# Marmesin

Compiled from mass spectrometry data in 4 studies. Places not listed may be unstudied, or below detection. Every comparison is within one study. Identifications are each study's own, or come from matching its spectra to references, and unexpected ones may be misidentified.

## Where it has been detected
• fruit (Eriobotrya japonica)  1 study
• mixed tissues (Ficus carica)  1 study
• fruit (Ficus carica)  1 study
• herb salt (food metagenome)  1 study